**C4B63_45g134 (Putative ras-related protein RAB1A), Trypanosoma cruzi**

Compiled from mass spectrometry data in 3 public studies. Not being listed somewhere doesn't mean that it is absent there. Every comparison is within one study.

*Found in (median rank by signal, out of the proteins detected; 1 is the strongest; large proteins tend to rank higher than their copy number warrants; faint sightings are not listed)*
* cultured cells (Trypanosoma cruzi with Rattus norvegicus) [rank 60 of 3100 (1 study)]
* trypomastigotes [rank 88 of 2300 (1 study)]
* cultured cells [rank 320 of 3200 (1 study)]

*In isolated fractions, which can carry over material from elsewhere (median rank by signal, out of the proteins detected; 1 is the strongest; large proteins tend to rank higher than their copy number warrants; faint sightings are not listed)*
* cultured cells, soluble fraction [rank 260 of 2000 (1 study)]

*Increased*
* metacyclic trypomastigotes vs epimastigotes, in Trypanosoma cruzi Sylvio X10 metacyclic trypomastigotes purified from culture vs Trypanosoma cruzi Sylvio X10 epimastigotes from axenic culture: 1.7× (n=4)
* amastigotes vs epimastigotes, in Trypanosoma cruzi Sylvio X10 amastigotes purified from infected H9-C2 cardiomyocyte cultures vs Trypanosoma cruzi Sylvio X10 epimastigotes from axenic culture: 3.2× (n=4)
* cell-derived trypomastigotes vs epimastigotes, in Trypanosoma cruzi Sylvio X10 cell culture-derived trypomastigotes from infected H9-C2 cardiomyocyte cultures vs Trypanosoma cruzi Sylvio X10 epimastigotes from axenic culture: 2.2× (n=4)